**DG 18:1_20:3**

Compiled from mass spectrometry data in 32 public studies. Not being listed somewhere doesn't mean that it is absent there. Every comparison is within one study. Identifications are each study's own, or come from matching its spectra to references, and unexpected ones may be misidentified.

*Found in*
liver (Mus musculus) — 5 studies
blood plasma (Homo sapiens) — 4 studies
blood plasma (Mus musculus) — 4 studies
heart (Mus musculus) — 2 studies
tongue (Homo sapiens) — 1 study
adipose stem cells (Homo sapiens) — 1 study
superior frontal white matter (Homo sapiens) — 1 study
superior parietal grey matter (Homo sapiens) — 1 study
superior parietal white matter (Homo sapiens) — 1 study
umbilical cord blood plasma (Homo sapiens) — 1 study
U2OS cells (Homo sapiens) — 1 study
MCF-7 cells (Homo sapiens) — 1 study
T-47D cells (Homo sapiens) — 1 study
feces (Homo sapiens) — 1 study
A549 cells (Homo sapiens) — 1 study
MIA PaCa-2 cells (Homo sapiens) — 1 study
HT-1080 cells (Homo sapiens) — 1 study
small intestine (Mus musculus) — 1 study
bone marrow-derived macrophages (Mus musculus) — 1 study
liver tumor (Mus musculus) — 1 study
lung (Mus musculus) — 1 study
lung (Mus musculus with Mycobacterium tuberculosis) — 1 study
adipose tissue (Mus musculus) — 1 study
heart ventricle (Mus musculus) — 1 study
perigonadal white adipose tissue (Mus musculus) — 1 study
brain (Mus musculus) — 1 study
white adipose tissue (Myotis lucifugus) — 1 study

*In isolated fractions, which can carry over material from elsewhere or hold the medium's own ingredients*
skeletal muscle, mitochondria (Mus musculus) — 1 study
kidney cortex, mitochondria (Rattus norvegicus) — 1 study

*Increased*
human A549 lung cancer cells with doxycycline-inducible NRF2 shRNA and rescue construct | doxycycline vs no doxycycline, luciferase construct | 2-fold (n=4)
blood plasma of adult male FVB/NJ mice | streptozotocin-induced diabetes (16 weeks) vs non-diabetic vehicle | 2.4-fold (n=6)
bone marrow-derived macrophages differentiated in culture from C57BL/6J mice | TLR4 ligand (24 h) vs untreated | quantified only in TLR4 24 h (n=4)
liver of adult male mice | chronic 10% CCl4 vs olive oil control | 3.1-fold (n=6)
liver of pregnant mice at gestational day 17 | LPS (5 h) vs vehicle | 1.6-fold (n=7)
human MCF-7 breast cancer cells | giredestrant plus palbociclib (7 days) vs DMSO | 1.9-fold (n=4)
perigonadal white adipose tissue of adult mice | adipocyte-specific HSL knockout vs control | 15-fold (n=4)

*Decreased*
human A549 lung cancer cells with doxycycline-inducible NRF2 shRNA and rescue construct | NRF2 Neh4,5 mutant vs luciferase construct, both with doxycycline | 2.5-fold (n=4)
blood plasma of adult male FVB/N mice | swim training (4 weeks) vs non-swimming | 1.8-fold (n=6)
bone marrow-derived macrophages from C57BL/6J mice | TLR4 ligand (48 h) vs untreated, in MyD88 knockout | 1.8-fold (n=4)
bone marrow-derived macrophages from C57BL/6J mice, wild-type | TLR3 ligand vs untreated | 1.6-fold (n=4)
bone marrow-derived macrophages from C57BL/6J mice, wild-type | TLR4 ligand vs untreated | 2.7-fold (n=4)
bone marrow-derived macrophages from C57BL/6J mice, wild-type | TLR4 ligand plus interferon-gamma vs untreated | 2.6-fold (n=4)
bone marrow-derived macrophages from C57BL/6J mice, IFNAR knockout | TLR4 ligand plus interferon-gamma vs untreated, in IFNAR knockout cells | 2.2-fold (n=4)
left ventricle heart tissue of mice | infarct region 24 h after ischemia/reperfusion vs sham control | 2-fold (n=6)
left ventricle heart tissue of mice | infarct region 3 days after ischemia/reperfusion vs sham control | 2.7-fold (n=6)
left ventricle heart tissue of mice | infarct region 7 days after ischemia/reperfusion vs sham control | 3.1-fold (n=6)
left ventricle heart tissue of mice | border region 24 h after ischemia/reperfusion vs sham control | 2.1-fold (n=6)
left ventricle heart tissue of mice | border region 3 days after ischemia/reperfusion vs sham control | 2.9-fold (n=6)
lung of adult female BALB/c mice | 4 weeks after Mycobacterium tuberculosis infection vs uninfected | 1.8-fold (n=6)